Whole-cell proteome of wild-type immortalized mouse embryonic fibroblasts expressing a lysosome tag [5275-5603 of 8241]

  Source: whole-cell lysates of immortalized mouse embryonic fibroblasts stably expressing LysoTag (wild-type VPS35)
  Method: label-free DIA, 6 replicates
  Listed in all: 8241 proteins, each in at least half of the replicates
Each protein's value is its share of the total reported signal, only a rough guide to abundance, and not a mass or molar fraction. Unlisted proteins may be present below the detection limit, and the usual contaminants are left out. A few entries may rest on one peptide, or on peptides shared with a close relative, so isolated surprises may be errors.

5275. Sema3f (Semaphorin-3F) [O88632] | 10 ppm
5276. Sh3pxd2a (SH3 and PX domain-containing protein 2A) [O89032] | 10 ppm
5277. Ess2 (Splicing factor ESS-2 homolog) [O70279] | 10 ppm
5278. Kdm5c (Lysine-specific demethylase 5C) [P41230] | 10 ppm
5279. Q8K039 (Uncharacterized protein KIAA1143 homolog) | 10 ppm
5280. Dipk2a (Divergent protein kinase domain 2A) [Q3USZ8] | 10 ppm
5281. Gnpat (Dihydroxyacetone phosphate acyltransferase) [P98192] | 10 ppm
5282. Slc49a4 (Solute carrier family 49 member 4) [Q8BFQ6] | 10 ppm
5283. Frmd6 (FERM domain-containing protein 6) [Q8C0V9] | 10 ppm
5284. Vps13a (Intermembrane lipid transfer protein VPS13A) [Q5H8C4] | 10 ppm
5285. Ptgfrn (Prostaglandin F2 receptor negative regulator) [Q9WV91] | 10 ppm
5286. Ndufaf5 (Arginine-hydroxylase NDUFAF5, mitochondrial) [A2APY7] | 10 ppm
5287. Nfx1 (Transcriptional repressor NF-X1) [B1AY10] | 10 ppm
5288. Masp1 (Mannan-binding lectin serine protease 1) [P98064] | 10 ppm
5289. Zmiz1/Zmiz2 (Zinc finger MIZ domain-containing protein 1) [Q6P1E1] | 10 ppm
5290. Rbmx2 (RNA-binding motif protein, X-linked 2) [Q8R0F5] | 10 ppm
5291. Usf1 (Upstream stimulatory factor 1) [Q61069] | 10 ppm
5292. Sipa1l3 (Signal-induced proliferation-associated 1-like protein 3) [G3X9J0] | 10 ppm
5293. Heatr6 (HEAT repeat-containing protein 6) [Q6P1G0] | 10 ppm
5294. Nabp2 (SOSS complex subunit B1) [Q8R2Y9] | 10 ppm
5295. Usp18 (Ubl carboxyl-terminal hydrolase 18) [Q9WTV6] | 10 ppm
5296. Kif21a (Kinesin-like protein KIF21A) [Q9QXL2] | 10 ppm
5297. Gna12 (Guanine nucleotide-binding protein subunit alpha-12) [P27600] | 10 ppm
5298. Polr1f (DNA-directed RNA polymerase I subunit RPA43) [Q78WZ7] | 10 ppm
5299. Cdc42ep3 (Cdc42 effector protein 3) [Q9CQC5] | 10 ppm
5300. Dctd (Deoxycytidylate deaminase) [Q8K2D6] | 10 ppm
5301. Ubap1 (Ubiquitin-associated protein 1) [Q8BH48] | 10 ppm
5302. Cenpv (Centromere protein V) [Q9CXS4] | 10 ppm
5303. Kif14 (Kinesin-like protein KIF14) [L0N7N1] | 10 ppm
5304. Dph2 (2-(3-amino-3-carboxypropyl)histidine synthase subunit 2) [Q9CR25] | 9.9 ppm
5305. Gins4 (DNA replication complex GINS protein SLD5) [Q99LZ3] | 9.9 ppm
5306. Arrb2 (Beta-arrestin-2) [Q91YI4] | 9.9 ppm
5307. Fam32a (Protein FAM32A) [Q9CR80] | 9.9 ppm
5308. Bmp1 (Bone morphogenetic protein 1) [P98063] | 9.9 ppm
5309. Tnfrsf23 (Tumor necrosis factor receptor superfamily member 23) [Q9ER63] | 9.9 ppm
5310. Fhip2a (FHF complex subunit HOOK interacting protein 2A) [Q8CDM8] | 9.9 ppm
5311. Mrpl12 (Large ribosomal subunit protein bL12m) [Q9DB15] | 9.9 ppm
5312. Gpatch8 (G patch domain-containing protein 8) [A2A6A1] | 9.9 ppm
5313. Tnfaip8 (Tumor necrosis factor alpha-induced protein 8) [Q921Z5] | 9.9 ppm
5314. Osbpl6/Osbpl3 (Oxysterol-binding protein-related protein 6) [Q8BXR9] | 9.9 ppm
5315. Hectd3 (E3 ubiquitin-protein ligase HECTD3) [Q3U487] | 9.9 ppm
5316. Mrm3 (rRNA methyltransferase 3, mitochondrial) [Q5ND52] | 9.9 ppm
5317. Wwtr1 (WW domain-containing transcription regulator protein 1) [Q9EPK5] | 9.8 ppm
5318. Rbm45 (RNA-binding protein 45) [Q8BHN5] | 9.8 ppm
5319. Casp6 (Caspase-6) [O08738] | 9.8 ppm
5320. Pygm (Glycogen phosphorylase, muscle form) [Q9WUB3] | 9.8 ppm
5321. Gtf2h3 (General transcription factor IIH subunit 3) [Q8VD76] | 9.8 ppm
5322. Atxn1 (Ataxin-1) [P54254] | 9.8 ppm
5323. Cbx4 (E3 SUMO-protein ligase CBX4) [O55187] | 9.8 ppm
5324. Myo1f (Unconventional myosin-If) [P70248] | 9.8 ppm
5325. Clstn1 (Calsyntenin-1) [Q9EPL2] | 9.8 ppm
5326. Cpne8 (Copine-8) [Q9DC53] | 9.8 ppm
5327. Bcl9l (B-cell CLL/lymphoma 9-like protein) [Q67FY2] | 9.8 ppm
5328. Urgcp (Up-regulator of cell proliferation) [Q5NCI0] | 9.8 ppm
5329. Ddx55 (ATP-dependent RNA helicase DDX55) [Q6ZPL9] | 9.8 ppm
5330. Ptcd1 (Pentatricopeptide repeat-containing protein 1, mitochondrial) [Q8C2E4] | 9.8 ppm
5331. Galns (N-acetylgalactosamine-6-sulfatase) [Q571E4] | 9.8 ppm
5332. Rassf1 (Ras association domain-containing protein 1) [Q99MK9] | 9.8 ppm
5333. Selenoi (Ethanolaminephosphotransferase 1) [Q80TA1] | 9.8 ppm
5334. Zmynd11 (Zinc finger MYND domain-containing protein 11) [Q8R5C8] | 9.8 ppm
5335. Agap3 (Arf-GAP with GTPase, ANK repeat and PH domain-containing protein 3) [Q8VHH5] | 9.7 ppm
5336. Prkdc (DNA-dependent protein kinase catalytic subunit) [P97313] | 9.7 ppm
5337. Pear1 (Platelet endothelial aggregation receptor 1) [Q8VIK5] | 9.7 ppm
5338. Inpp5a (Inositol polyphosphate-5-phosphatase A) [Q7TNC9] | 9.7 ppm
5339. Fxyd1 (Phospholemman) [Q9Z239] | 9.7 ppm
5340. Ect2 (Protein ECT2) [Q07139] | 9.7 ppm
5341. Dgat1 (Diacylglycerol O-acyltransferase 1) [Q9Z2A7] | 9.7 ppm
5342. Kif16b (Kinesin-like protein KIF16B) [B1AVY7] | 9.7 ppm
5343. Thada (tRNA (32-2'-O)-methyltransferase regulator THADA) [A8C756] | 9.7 ppm
5344. Bfar (Bifunctional apoptosis regulator) [Q8R079] | 9.7 ppm
5345. Tmem201 (Transmembrane protein 201) [A2A8U2] | 9.7 ppm
5346. Lin54 (Protein lin-54 homolog) [Q571G4] | 9.7 ppm
5347. Ctdspl/Ctdsp1 (CTD small phosphatase-like protein) [P58465] | 9.7 ppm
5348. Nr2f6 (Nuclear receptor subfamily 2 group F member 6) [P43136] | 9.7 ppm
5349. Ttc3 (E3 ubiquitin-protein ligase TTC3) [O88196] | 9.6 ppm
5350. Ube2t (Ubiquitin-conjugating enzyme E2 T) [Q9CQ37] | 9.6 ppm
5351. Mbd1 (Methyl-CpG-binding domain protein 1) [Q9Z2E2] | 9.6 ppm
5352. Atg5 (Autophagy protein 5) [Q99J83] | 9.6 ppm
5353. Abhd4 ((Lyso)-N-acylphosphatidylethanolamine lipase) [Q8VD66] | 9.6 ppm
5354. Tpst1 (Protein-tyrosine sulfotransferase 1) [O70281] | 9.6 ppm
5355. Trmt10a (tRNA methyltransferase 10 homolog A) [Q8C1Z8] | 9.6 ppm
5356. Amd2/Amd1 (S-adenosylmethionine decarboxylase proenzyme 2) [D3Z6H8] | 9.6 ppm
5357. Tsc22d4 (TSC22 domain family protein 4) [Q9EQN3] | 9.6 ppm
5358. Chtf18 (Chromosome transmission fidelity protein 18 homolog) [Q8BIW9] | 9.6 ppm
5359. Selenoo (Protein adenylyltransferase SelO, mitochondrial) [Q9DBC0] | 9.6 ppm
5360. Gatb (Glutamyl-tRNA(Gln) amidotransferase subunit B, mitochondrial) [Q99JT1] | 9.6 ppm
5361. Polr2i (DNA-directed RNA polymerase II subunit RPB9) [P60898] | 9.6 ppm
5362. Col10a1 (Collagen alpha-1(X) chain) [Q05306] | 9.6 ppm
5363. Myo19 (Unconventional myosin-XIX) [Q5SV80] | 9.6 ppm
5364. Rnf181 (E3 ubiquitin-protein ligase RNF181) [Q9CY62] | 9.6 ppm
5365. Wdr37 (WD repeat-containing protein 37) [Q8CBE3] | 9.6 ppm
5366. Tarbp2 (RISC-loading complex subunit TARBP2) [P97473] | 9.6 ppm
5367. Nectin1 (Nectin-1) [Q9JKF6] | 9.5 ppm
5368. Tpgs1 (Tubulin polyglutamylase complex subunit 1) [Q99MS8] | 9.5 ppm
5369. Prdm10 (PR domain zinc finger protein 10) [Q3UTQ7] | 9.5 ppm
5370. Mettl13 (eEF1A lysine and N-terminal methyltransferase) [Q91YR5] | 9.5 ppm
5371. Pde4d (3',5'-cyclic-AMP phosphodiesterase 4D) [Q01063] | 9.5 ppm
5372. Atp7a (Copper-transporting ATPase 1) [Q64430] | 9.5 ppm
5373. Slc6a9 (Sodium- and chloride-dependent glycine transporter 1) [P28571] | 9.5 ppm
5374. Smg7 (Nonsense-mediated mRNA decay factor SMG7) [Q5RJH6] | 9.5 ppm
5375. Polr3h (DNA-directed RNA polymerase III subunit RPC8) [Q9D2C6] | 9.5 ppm
5376. Prr3 (Proline-rich protein 3) [Q811B5] | 9.5 ppm
5377. Cnot6l (CCR4-NOT transcription complex subunit 6-like) [Q8VEG6] | 9.5 ppm
5378. Hypk (Huntingtin-interacting protein K) [Q9CR41] | 9.5 ppm
5379. Mbtps1 (Membrane-bound transcription factor site-1 protease) [Q9WTZ2] | 9.5 ppm
5380. Golga4 (Golgin subfamily A member 4) [Q91VW5] | 9.5 ppm
5381. Wdr7 (WD repeat-containing protein 7) [Q920I9] | 9.5 ppm
5382. Rhbdf1 (Inactive rhomboid protein 1) [Q6PIX5] | 9.5 ppm
5383. Kat2a (Histone acetyltransferase KAT2A) [Q9JHD2] | 9.5 ppm
5384. Q8R3Y5 (Uncharacterized protein C19orf47 homolog) | 9.5 ppm
5385. Thbs3 (Thrombospondin-3) [Q05895] | 9.5 ppm
5386. Spen (Msx2-interacting protein) [Q62504] | 9.5 ppm
5387. Rpusd4 (Pseudouridylate synthase RPUSD4, mitochondrial) [Q9CWX4] | 9.5 ppm
5388. Arfip2 (Arfaptin-2) [Q8K221] | 9.5 ppm
5389. Zcchc10 (Zinc finger CCHC domain-containing protein 10) [Q9CX48] | 9.5 ppm
5390. Plekha3 (Pleckstrin homology domain-containing family A member 3) [Q9ERS4] | 9.4 ppm
5391. Rlim (E3 ubiquitin-protein ligase RLIM) [Q9WTV7] | 9.4 ppm
5392. Znhit2 (Zinc finger HIT domain-containing protein 2) [Q9QY66] | 9.4 ppm
5393. Nars2 (Asparaginyl-tRNA synthetase) [Q8BGV0] | 9.4 ppm
5394. Map2k7 (Dual specificity mitogen-activated protein kinase kinase 7) [Q8CE90] | 9.4 ppm
5395. Slc4a4 (Electrogenic sodium bicarbonate cotransporter 1) [O88343] | 9.4 ppm
5396. Ttc21b (Tetratricopeptide repeat protein 21B) [Q0HA38] | 9.4 ppm
5397. Eef1akmt2 (EEF1A lysine methyltransferase 2) [Q9D853] | 9.4 ppm
5398. Bbx (HMG box transcription factor BBX) [Q8VBW5] | 9.4 ppm
5399. Tut1 (Speckle targeted PIP5K1A-regulated poly(A) polymerase) [Q8R3F9] | 9.4 ppm
5400. Fam171a2 (Protein FAM171A2) [A2A699] | 9.4 ppm
5401. Gps2 (G protein pathway suppressor 2) [Q921N8] | 9.4 ppm
5402. Bclaf3 (BCLAF1 and THRAP3 family member 3) [A2AG58] | 9.4 ppm
5403. Ppp1r37 (Protein phosphatase 1 regulatory subunit 37) [Q8BKR5] | 9.4 ppm
5404. Polr3k (DNA-directed RNA polymerase III subunit RPC10) [Q9CQZ7] | 9.4 ppm
5405. Scrn1 (Secernin-1) [Q9CZC8] | 9.4 ppm
5406. Zcchc9 (Zinc finger CCHC domain-containing protein 9) [Q8R1J3] | 9.4 ppm
5407. Ark2n (Protein ARK2N) [Q8BH50] | 9.3 ppm
5408. Bnip2 (BCL2/adenovirus E1B 19 kDa protein-interacting protein 2) [O54940] | 9.3 ppm
5409. Tfe3 (Transcription factor E3) [Q64092] | 9.3 ppm
5410. Tab1 (TGF-beta-activated kinase 1 and MAP3K7-binding protein 1) [Q8CF89] | 9.3 ppm
5411. Ankrd28 (Serine/threonine-protein phosphatase 6 regulatory ankyrin repeat subunit A) [Q505D1] | 9.3 ppm
5412. Zhx3 (Zinc fingers and homeoboxes protein 3) [Q8C0Q2] | 9.3 ppm
5413. Apc (Adenomatous polyposis coli protein) [Q61315] | 9.3 ppm
5414. Ccdc97 (Coiled-coil domain-containing protein 97) [Q9DBT3] | 9.3 ppm
5415. Sdr39u1 (Epimerase family protein SDR39U1) [Q5M8N4] | 9.3 ppm
5416. Epb41/Epb41l3/Epb41l1 (Protein 4.1) [P48193] | 9.3 ppm
5417. Atp11c (Phospholipid-transporting ATPase 11C) [Q9QZW0] | 9.3 ppm
5418. Vps50 (Syndetin) [Q8CI71] | 9.3 ppm
5419. Usp36 (Ubiquitin carboxyl-terminal hydrolase 36) [B1AQJ2] | 9.3 ppm
5420. Gemin7 (Gem-associated protein 7) [Q9CWY4] | 9.3 ppm
5421. Pex16 (Peroxisomal membrane protein PEX16) [Q91XC9] | 9.3 ppm
5422. Wdfy2 (WD repeat and FYVE domain-containing protein 2) [Q8BUB4] | 9.2 ppm
5423. Rad51ap1 (RAD51-associated protein 1) [Q8C551] | 9.2 ppm
5424. Ankrd44 (Serine/threonine-protein phosphatase 6 regulatory ankyrin repeat subunit B) [B2RXR6] | 9.2 ppm
5425. Cpped1 (Serine/threonine-protein phosphatase CPPED1) [Q8BFS6] | 9.2 ppm
5426. Prpf39 (Pre-mRNA-processing factor 39) [Q8K2Z2] | 9.2 ppm
5427. Fastkd2 (FAST kinase domain-containing protein 2, mitochondrial) [Q922E6] | 9.2 ppm
5428. Atp9b (Probable phospholipid-transporting ATPase IIB) [P98195] | 9.2 ppm
5429. Zmym5/Zmym2 (Zinc finger MYM-type protein 5) [Q3U2E2] | 9.2 ppm
5430. Cpt1c (Palmitoyl thioesterase CPT1C) [Q8BGD5] | 9.2 ppm
5431. Atp11a (Phospholipid-transporting ATPase IH) [P98197] | 9.2 ppm
5432. Lrrc1 (Leucine-rich repeat-containing protein 1) [Q80VQ1] | 9.2 ppm
5433. Kif13a (Kinesin-like protein KIF13A) [Q9EQW7] | 9.2 ppm
5434. Zbed6 (Zinc finger BED domain-containing protein 6) [D2EAC2] | 9.2 ppm
5435. Mycbp2 (E3 ubiquitin-protein ligase MYCBP2) [Q7TPH6] | 9.2 ppm
5436. Wdr73 (Integrator complex assembly factor WDR73) [Q9CWR1] | 9.2 ppm
5437. Bad (Bcl2-associated agonist of cell death) [Q61337] | 9.2 ppm
5438. Foxred1 (FAD-dependent oxidoreductase domain-containing protein 1) [Q3TQB2] | 9.2 ppm
5439. Slc25a25/Slc25a23 (Mitochondrial adenyl nucleotide antiporter SLC25A25) [A2ASZ8] | 9.2 ppm
5440. Tbc1d13 (TBC1 domain family member 13) [Q8R3D1] | 9.2 ppm
5441. Nwd1 (NACHT domain- and WD repeat-containing protein 1) [A6H603] | 9.2 ppm
5442. Pdgfra (Platelet-derived growth factor receptor alpha) [P26618] | 9.2 ppm
5443. Tent4b (Terminal nucleotidyltransferase 4B) [Q68ED3] | 9.2 ppm
5444. Ecd (Protein ecdysoneless homolog) [Q9CS74] | 9.2 ppm
5445. Gli3 (Transcriptional activator GLI3) [Q61602] | 9.2 ppm
5446. Lrrc20 (Leucine-rich repeat-containing protein 20) [Q8CI70] | 9.1 ppm
5447. Pars2 (Probable proline--tRNA ligase, mitochondrial) [Q8CFI5] | 9.1 ppm
5448. Gcc1 (GRIP and coiled-coil domain-containing protein 1) [Q9D4H2] | 9.1 ppm
5449. Ercc3 (General transcription and DNA repair factor IIH helicase/translocase subunit XPB) [P49135] | 9.1 ppm
5450. Tasor (Protein TASOR) [Q69ZR9] | 9.1 ppm
5451. Inpp5k (Inositol polyphosphate 5-phosphatase K) [Q8C5L6] | 9.1 ppm
5452. Pfn3 (Profilin-3) [Q9DAD6] | 9.1 ppm
5453. Sema3d (Semaphorin-3D) [Q8BH34] | 9.1 ppm
5454. Yipf1 (Protein YIPF1) [Q91VU1] | 9.1 ppm, found in 5 of 6
5455. Ptprf (Receptor-type tyrosine-protein phosphatase F) [A2A8L5] | 9.1 ppm
5456. Tmem237 (Transmembrane protein 237) [Q3V0J1] | 9.1 ppm
5457. Dpagt1 (UDP-N-acetylglucosamine--dolichyl-phosphate N-acetylglucosaminephosphotransferase) [P42867] | 9.1 ppm
5458. Ap4e1 (AP-4 complex subunit epsilon-1) [Q80V94] | 9.1 ppm
5459. Wdr45 (WD repeat domain phosphoinositide-interacting protein 4) [Q91VM3] | 9.1 ppm
5460. Cd55 (Complement decay-accelerating factor, GPI-anchored) [Q61475] | 9 ppm
5461. Znf598 (E3 ubiquitin-protein ligase ZNF598) [Q80YR4] | 9 ppm
5462. Mmaa (Methylmalonic aciduria type A homolog, mitochondrial) [Q8C7H1] | 9 ppm
5463. Slc66a2 (Solute carrier family 66 member 2) [Q80XM9] | 9 ppm
5464. Lmf1 (Lipase maturation factor 1) [Q3U3R4] | 9 ppm
5465. Spast (Spastin) [Q9QYY8] | 9 ppm
5466. Tcf3 (Transcription factor E2-alpha) [P15806] | 9 ppm
5467. Ift80 (Intraflagellar transport protein 80 homolog) [Q8K057] | 9 ppm
5468. Ttf2 (Transcription termination factor 2) [Q5NC05] | 9 ppm
5469. Sac3d1 (SAC3 domain-containing protein 1) [A6H687] | 9 ppm
5470. Tmem119 (Transmembrane protein 119) [Q8R138] | 9 ppm
5471. Zdhhc3 (Palmitoyltransferase ZDHHC3) [Q8R173] | 9 ppm
5472. Ankrd13a (Ankyrin repeat domain-containing protein 13A) [Q80UP5] | 9 ppm
5473. Ssh1 (Protein phosphatase Slingshot homolog 1) [Q76I79] | 9 ppm
5474. Ogfod1 (Prolyl 3-hydroxylase OGFOD1) [Q3U0K8] | 9 ppm
5475. Ntan1 (Protein N-terminal asparagine amidohydrolase) [Q64311] | 9 ppm
5476. Ltbp4 (Latent-transforming growth factor beta-binding protein 4) [Q8K4G1] | 9 ppm
5477. Gabarap (Gamma-aminobutyric acid receptor-associated protein) [Q9DCD6] | 9 ppm
5478. Myo10 (Unconventional myosin-X) [F8VQB6] | 9 ppm
5479. Cbx6 (Chromobox protein homolog 6) [Q9DBY5] | 9 ppm
5480. Ccnl1 (Cyclin-L1) [Q52KE7] | 9 ppm
5481. Telo2 (Telomere length regulation protein TEL2 homolog) [Q9DC40] | 9 ppm
5482. Mkrn2 (E3 ubiquitin-protein ligase makorin-2) [Q9ERV1] | 9 ppm
5483. Rnf25 (E3 ubiquitin-protein ligase RNF25) [Q9QZR0] | 8.9 ppm
5484. Setd4 (SET domain-containing protein 4) [P58467] | 8.9 ppm
5485. Ammecr1 (Nuclear protein AMMECR1) [Q9JHT5] | 8.9 ppm
5486. Dnajc21 (DnaJ homolog subfamily C member 21) [E9Q8D0] | 8.9 ppm
5487. Tbx5 (T-box transcription factor TBX5) [P70326] | 8.9 ppm
5488. Zc3h3 (Zinc finger CCCH domain-containing protein 3) [Q8CHP0] | 8.9 ppm
5489. Slc25a33/Slc25a36 (Solute carrier family 25 member 33) [Q3TZX3] | 8.9 ppm
5490. Klhl22 (Kelch-like protein 22) [Q99JN2] | 8.9 ppm
5491. Dnajc5 (DnaJ homolog subfamily C member 5) [P60904] | 8.9 ppm
5492. Spp1 (Osteopontin) [P10923] | 8.9 ppm
5493. Cox7a2l (Cytochrome c oxidase subunit 7A2-like, mitochondrial) [Q61387] | 8.9 ppm
5494. Ercc4 (DNA repair endonuclease XPF) [Q9QZD4] | 8.9 ppm
5495. Agtr2 (Type-2 angiotensin II receptor) [P35374] | 8.9 ppm
5496. Usp6nl (USP6 N-terminal-like protein) [Q80XC3] | 8.9 ppm
5497. Mras (Ras-related protein M-Ras) [O08989] | 8.9 ppm
5498. Ddx28 (Probable ATP-dependent RNA helicase DDX28) [Q9CWT6] | 8.9 ppm
5499. Cmtm7 (CKLF-like MARVEL transmembrane domain-containing protein 7) [Q9ESD6] | 8.9 ppm
5500. Gls2 (Glutaminase liver isoform, mitochondrial) [Q571F8] | 8.9 ppm
5501. Nectin3 (Nectin-3) [Q9JLB9] | 8.8 ppm
5502. Miga2 (Mitoguardin 2) [Q8BK03] | 8.8 ppm
5503. Fadd (FAS-associated death domain protein) [Q61160] | 8.8 ppm
5504. Gcnt4 (Beta-1,3-galactosyl-O-glycosyl-glycoprotein beta-1,6-N-acetylglucosaminyltransferase 4) [E9Q649] | 8.8 ppm
5505. Ankrd11 (Ankyrin repeat domain-containing protein 11) [E9Q4F7] | 8.8 ppm
5506. Apaf1 (Apoptotic protease-activating factor 1) [O88879] | 8.8 ppm
5507. Dym (Dymeclin) [Q8CHY3] | 8.8 ppm
5508. Eya4 (Protein phosphatase EYA4) [Q9Z191] | 8.8 ppm
5509. Prelid1 (PRELI domain-containing protein 1, mitochondrial) [Q8R107] | 8.8 ppm
5510. Fxn (Frataxin, mitochondrial) [O35943] | 8.8 ppm
5511. Smg9 (Nonsense-mediated mRNA decay factor SMG9) [Q9DB90] | 8.8 ppm
5512. Isg20 (Interferon-stimulated gene 20 kDa protein) [Q9JL16] | 8.8 ppm
5513. Notch1 (Neurogenic locus notch homolog protein 1) [Q01705] | 8.8 ppm
5514. Mier1 (Mesoderm induction early response protein 1) [Q5UAK0] | 8.8 ppm
5515. Parp14 (Protein mono-ADP-ribosyltransferase PARP14) [Q2EMV9] | 8.8 ppm
5516. Prmt7 (Protein arginine N-methyltransferase 7) [Q922X9] | 8.8 ppm
5517. Arfgef1 (Brefeldin A-inhibited guanine nucleotide-exchange protein 1) [G3X9K3] | 8.8 ppm
5518. Adam15 (Disintegrin and metalloproteinase domain-containing protein 15) [O88839] | 8.8 ppm
5519. Gins3 (DNA replication complex GINS protein PSF3) [Q9CY94] | 8.8 ppm
5520. Brd8 (Bromodomain-containing protein 8) [Q8R3B7] | 8.8 ppm
5521. Sp3 (Transcription factor Sp3) [O70494] | 8.7 ppm
5522. Taf5 (Transcription initiation factor TFIID subunit 5) [Q8C092] | 8.7 ppm
5523. Znf219 (Zinc finger protein 219) [Q6IQX8] | 8.7 ppm
5524. Trim59 (Tripartite motif-containing protein 59) [Q922Y2] | 8.7 ppm
5525. Mob3a (MOB kinase activator 3A) [Q8BSU7] | 8.7 ppm
5526. Rrp36 (Ribosomal RNA processing protein 36 homolog) [Q3UFY0] | 8.7 ppm
5527. Baiap2l1 (BAR/IMD domain-containing adapter protein 2-like 1) [Q9DBJ3] | 8.7 ppm
5528. Coq4 (Ubiquinone biosynthesis protein COQ4 homolog, mitochondrial) [Q8BGB8] | 8.7 ppm
5529. Ubtd1 (Ubiquitin domain-containing protein 1) [Q91WB7] | 8.7 ppm
5530. Eme1 (Structure-specific endonuclease subunit EME1) [Q8BJW7] | 8.7 ppm
5531. Ift56 (Intraflagellar transport protein 56) [Q8BS45] | 8.7 ppm
5532. Armcx2 (Armadillo repeat-containing X-linked protein 2) [Q6A058] | 8.7 ppm
5533. Elf2 (ETS-related transcription factor Elf-2) [Q9JHC9] | 8.7 ppm
5534. Siva1 (Apoptosis regulatory protein Siva) [O54926] | 8.7 ppm
5535. Rab2b (Ras-related protein Rab-2B) [P59279] | 8.7 ppm
5536. Xaf1 (XIAP-associated factor 1) [Q5NBU8] | 8.7 ppm
5537. Klhl26 (Kelch-like protein 26) [Q8BGY4] | 8.7 ppm
5538. Shcbp1 (SHC SH2 domain-binding protein 1) [Q9Z179] | 8.7 ppm
5539. Nup42 (Nucleoporin NUP42) [Q8CIC2] | 8.7 ppm
5540. Map3k4 (Mitogen-activated protein kinase kinase kinase 4) [O08648] | 8.7 ppm
5541. Ift140 (Intraflagellar transport protein 140 homolog) [E9PY46] | 8.7 ppm
5542. Med6 (Mediator of RNA polymerase II transcription subunit 6) [Q921D4] | 8.7 ppm
5543. Large1 (Xylosyl- and glucuronyltransferase LARGE1) [Q9Z1M7] | 8.7 ppm
5544. Axin1 (Axin-1) [O35625] | 8.6 ppm
5545. Dhrsx (Polyprenol dehydrogenase) [Q8VBZ0] | 8.6 ppm
5546. Nrde2 (Nuclear exosome regulator NRDE2) [Q80XC6] | 8.6 ppm
5547. Rnpc3 (RNA-binding region-containing protein 3) [Q3UZ01] | 8.6 ppm
5548. Cemip2 (Cell surface hyaluronidase) [Q5FWI3] | 8.6 ppm
5549. Fosl1 (Fos-related antigen 1) [P48755] | 8.6 ppm
5550. Lmbrd2 (G-protein coupled receptor-associated protein LMBRD2) [Q8C561] | 8.6 ppm
5551. Eya2 (Protein phosphatase EYA2) [O08575] | 8.6 ppm
5552. Ppp2r5a (Serine/threonine-protein phosphatase 2A 56 kDa regulatory subunit alpha isoform) [Q6PD03] | 8.6 ppm
5553. Tmem129 (E3 ubiquitin-protein ligase TM129) [Q8K304] | 8.6 ppm
5554. Ing3 (Inhibitor of growth protein 3) [Q8VEK6] | 8.6 ppm
5555. Cd68 (Macrosialin) [P31996] | 8.6 ppm
5556. Scnm1 (Sodium channel modifier 1) [Q8K136] | 8.6 ppm
5557. Ank2/Afg3l2 (Ankyrin-2) [Q8C8R3] | 8.6 ppm
5558. Hddc2 (5'-deoxynucleotidase HDDC2) [Q3SXD3] | 8.6 ppm
5559. Faim (Fas apoptotic inhibitory molecule 1) [Q9WUD8] | 8.6 ppm
5560. Dcaf1 (DDB1- and CUL4-associated factor 1) [Q80TR8] | 8.6 ppm
5561. Enpp5 (Ectonucleotide pyrophosphatase/phosphodiesterase family member 5) [Q9EQG7] | 8.6 ppm
5562. Ptdss2 (Phosphatidylserine synthase 2) [Q9Z1X2] | 8.6 ppm
5563. Ampd3 (AMP deaminase 3) [O08739] | 8.6 ppm
5564. Trabd2b (Metalloprotease TIKI2) [B1ATG9] | 8.6 ppm
5565. Ifi30 (Gamma-interferon-inducible lysosomal thiol reductase) [Q9ESY9] | 8.6 ppm
5566. Fam234a (Protein FAM234A) [Q8C0Z1] | 8.6 ppm
5567. Mier3 (Mesoderm induction early response protein 3) [Q3UHF3] | 8.6 ppm
5568. Slc25a46 (Mitochondrial outer membrane protein SLC25A46) [Q9CQS4] | 8.6 ppm
5569. Uri1 (Unconventional prefoldin RPB5 interactor) [Q3TLD5] | 8.6 ppm
5570. Hmgcr (3-hydroxy-3-methylglutaryl-coenzyme A reductase) [Q01237] | 8.6 ppm
5571. Slc20a1 (Sodium-dependent phosphate transporter 1) [Q61609] | 8.6 ppm
5572. Smad5 (Mothers against decapentaplegic homolog 5) [P97454] | 8.6 ppm
5573. C1galt1c1 (C1GALT1-specific chaperone 1) [Q9JMG2] | 8.6 ppm
5574. Pop5 (Ribonuclease P/MRP protein subunit POP5) [Q9DB28] | 8.6 ppm
5575. Lifr (Leukemia inhibitory factor receptor) [P42703] | 8.6 ppm
5576. Cdyl (Chromodomain Y-like protein) [Q9WTK2] | 8.6 ppm
5577. Dnajb2 (DnaJ homolog subfamily B member 2) [Q9QYI5] | 8.6 ppm
5578. Crebbp (Histone lysine acetyltransferase CREBBP) [P45481] | 8.5 ppm
5579. Pef1 (Peflin) [Q8BFY6] | 8.5 ppm
5580. Orc6 (Origin recognition complex subunit 6) [Q9WUJ8] | 8.5 ppm
5581. Supt7l (STAGA complex 65 subunit gamma) [Q9CZV5] | 8.5 ppm
5582. Npr2 (Atrial natriuretic peptide receptor 2) [Q6VVW5] | 8.5 ppm
5583. Foxo1 (Forkhead box protein O1) [Q9R1E0] | 8.5 ppm
5584. Atg4b (Cysteine protease ATG4B) [Q8BGE6] | 8.5 ppm
5585. Tspan4 (Tetraspanin-4) [Q9DCK3] | 8.5 ppm
5586. Ereg (Proepiregulin) [Q61521] | 8.5 ppm
5587. Cars2 (Probable cysteine--tRNA ligase, mitochondrial) [Q8BYM8] | 8.4 ppm
5588. Tyw5 (tRNA wybutosine-synthesizing protein 5) [A2RSX7] | 8.4 ppm
5589. Mmtag2 (Multiple myeloma tumor-associated protein 2 homolog) [Q99LX5] | 8.4 ppm
5590. Foxj3 (Forkhead box protein J3) [Q8BUR3] | 8.4 ppm
5591. Pphln1 (Periphilin-1) [Q8K2H1] | 8.4 ppm
5592. Ssh2 (Protein phosphatase Slingshot homolog 2) [Q5SW75] | 8.4 ppm
5593. Aldh5a1 (Succinate-semialdehyde dehydrogenase, mitochondrial) [Q8BWF0] | 8.4 ppm
5594. Traf2 (TNF receptor-associated factor 2) [P39429] | 8.4 ppm
5595. Ubxn6 (UBX domain-containing protein 6) [Q99PL6] | 8.4 ppm
5596. Fer (Tyrosine-protein kinase Fer) [P70451] | 8.4 ppm
5597. Pam (Peptidyl-glycine alpha-amidating monooxygenase) [P97467] | 8.4 ppm
5598. Ndel1 (Nuclear distribution protein nudE-like 1) [Q9ERR1] | 8.4 ppm
5599. Rps6kb2 (Ribosomal protein S6 kinase beta-2) [Q9Z1M4] | 8.4 ppm
5600. Kif18b/Kif18a (Kinesin-like protein KIF18B) [Q6PFD6] | 8.4 ppm
5601. Cdk19/Cdk8 (Cyclin-dependent kinase 19) [Q8BWD8] | 8.4 ppm
5602. Bloc1s4 (Biogenesis of lysosome-related organelles complex 1 subunit 4) [Q8VED2] | 8.4 ppm
5603. Tp53bp2 (Apoptosis-stimulating of p53 protein 2) [Q8CG79] | 8.4 ppm